Rattus norvegicus Pycr3 (Pyrroline-5-carboxylate reductase 3)

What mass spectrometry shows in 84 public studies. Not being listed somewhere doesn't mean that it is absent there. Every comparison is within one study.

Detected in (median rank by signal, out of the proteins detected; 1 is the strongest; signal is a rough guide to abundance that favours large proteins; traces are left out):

testis: rank 200 of 4400 (2 studies, 180 to 220)
skeletal muscle: rank 250 of 3400 (1 study)
PC12 cells: rank 550 of 3600 (3 studies, 120 to 920)
cerebellar white matter: rank 660 of 4900 (1 study)
submandibular gland: rank 670 of 4700 (1 study)
cerebellum molecular layer: rank 740 of 5100 (1 study)
R28 cells: rank 680 of 4200 (1 study)
lung: rank 1100 of 7600 (2 studies, 350 to 1900)
RCS cells: rank 770 of 3400 (1 study)
primitive heart tube: rank 1100 of 7100 (1 study)
blood: rank 520 of 1400 (1 study)
NR8383 macrophages: rank 530 of 1300 (1 study)
INS-1 cells: rank 1000 of 5000 (1 study)
cortical neurons: rank 890 of 3300 (2 studies, 840 to 940)
spinal cord: rank 1200 of 5500 (4 studies, 260 to 1800)
visual cortex: rank 710 of 1900 (1 study)
heart primordium: rank 1400 of 7200 (1 study)
cochlea: rank 760 of 2000 (1 study)
INS-1E cells: rank 1400 of 6300 (2 studies, 1100 to 1700)
astrocytes: rank 1100 of 3700 (1 study)
prostate: rank 1100 of 3900 (1 study)
C6 cells: rank 670 of 1300 (1 study)
nucleus accumbens: rank 1500 of 5900 (2 studies, 1100 to 1800)
liver: rank 1100 of 3300 (10 studies, middle half 1000 to 1400)
kidney tubules: rank 1500 of 5900 (1 study)
Sertoli cells: rank 1300 of 4400 (1 study)
oligodendrocyte precursor cells: rank 1200 of 3400 (1 study)
kidney: rank 1300 of 4000 (6 studies, 410 to 2200)
NR8383 cells: rank 1300 of 3700 (2 studies, 630 to 2000)
cardiomyocytes: rank 1400 of 4000 (3 studies, 840 to 2700)
cardiac fibroblasts: rank 1200 of 2800 (1 study)
neurointermediate lobe of pituitary: rank 1900 of 7400 (2 studies, 830 to 3000)
bone marrow mesenchymal stromal cells: rank 1900 of 7300 (1 study)
cerebral cortex: rank 1400 of 3900 (1 study)
cultured neuronal cells: rank 1800 of 6300 (1 study)
medial prefrontal cortex: rank 1600 of 4500 (1 study)
INS-1 832/13 cells: rank 1400 of 3200 (1 study)
medial amygdala: rank 1600 of 4500 (1 study)
hippocampus: rank 1700 of 4600 (8 studies, middle half 1500 to 2000)
lateral septum: rank 1600 of 3800 (1 study)
frontal cortex: rank 2000 of 5800 (2 studies, 1200 to 2800)
spleen: rank 1400 of 2600 (1 study)
brain: rank 1500 of 3000 (8 studies, middle half 1200 to 1800)
heart left ventricle: rank 1700 of 3900 (1 study)
heart: rank 1800 of 4400 (7 studies, 730 to 3400)
glomerulus: rank 2200 of 6200 (1 study)
trigeminal ganglion: rank 2100 of 4800 (1 study)
ovary: rank 1600 of 2400 (1 study)
spermatids: rank 2300 of 4200 (1 study)
atrial cardiomyocytes: rank 2400 of 4400 (1 study)
neocortex: rank 2100 of 3300 (1 study)
spermatocytes: rank 2400 of 4300 (1 study)
thymus: rank 2400 of 3800 (1 study)

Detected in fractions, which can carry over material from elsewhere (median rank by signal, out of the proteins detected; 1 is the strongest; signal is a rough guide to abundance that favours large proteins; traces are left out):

INS-1E cells, cytoplasm: rank 690 of 6800 (1 study)
brain, synaptic vesicles: rank 570 of 3200 (1 study)
liver, microsomes: rank 970 of 5400 (1 study)

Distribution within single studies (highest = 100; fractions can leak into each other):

liver 100, kidney 57, spleen 48, skeletal muscle 44, down to testis 13
skeletal muscle 100, kidney 24, testis 18, lung 11
fractions of INS-1E cells: cytoplasm 100, whole 27, membranes 2, nucleus 2

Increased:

angiotumoroids of primary rat breast tumor cells co-cultured with adipose-derived microvascular fragments in low-attachment culture vs spheroids of rat adipose-derived microvascular fragments grown in low-attachment culture; angiotumoroid (tumor cells plus microvascular fragments) vs microvascular fragment spheroid: 1.5-fold (n=4)
membrane-enriched fraction of rat L6 myoblast cell line differentiated into myotubes; 7-day myotubes vs undifferentiated myoblasts: 1.4-fold (n=3)
liver of rats; ZSF1 obese HFpEF vs WKY control: 1.6-fold (n=5)

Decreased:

colonic epithelial cells isolated from male Wistar Munich rats; bile acid diet (1% w/w, 10 days) vs control diet: 1.4-fold (n=5)
ventricular heart tissue of 3-week-old rats; Rbm20 knockout vs wild type: 1.7-fold (n=8)

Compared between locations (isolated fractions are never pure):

Rattus norvegicus; brain vs liver: 1.6-fold lower (n=3)
Rattus norvegicus; cardiac fibroblasts vs cardiomyocytes: 1.8-fold lower (n=3)
Rattus norvegicus INS-1E cells; cytoplasm vs total lysate: 2.9-fold higher (n=3)
Rattus norvegicus INS-1E cells; membrane fraction vs total lysate: 13-fold lower (n=3)
Rattus norvegicus INS-1E cells; nucleus vs total lysate: 16-fold lower (n=3)
Rattus norvegicus; kidney vs lung: 2.9-fold higher (n=8, technical repeats)
Rattus norvegicus; liver vs brain: 2.2-fold higher (n=8, technical repeats)
Rattus norvegicus; lung vs kidney: 2.3-fold lower (n=4)
Rattus norvegicus; skeletal muscle vs liver, both fresh frozen: 3.4-fold lower (n=4)
Rattus norvegicus; leg muscle vs kidney: 1.7-fold higher (n=4)
Rattus norvegicus; testis vs liver, both fresh frozen: 3.7-fold lower (n=4)